## Aedes aegypti 110679868, Putative 52k active chromatin boundary protein

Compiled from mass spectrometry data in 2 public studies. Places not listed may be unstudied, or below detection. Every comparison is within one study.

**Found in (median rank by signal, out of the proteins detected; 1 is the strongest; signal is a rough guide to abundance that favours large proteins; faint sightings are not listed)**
• Aag-2 cells  #77 of 1400 (1 study)
• Aag-2 cells (Aedes aegypti with Chikungunya virus)  #74 of 1300 (1 study)
• testis (Aedes aegypti with Wolbachia pipientis)  #790 of 2400 (1 study)

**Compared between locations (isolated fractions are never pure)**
• Aedes aegypti; early embryo vs testis: quantified only in testis (n=3)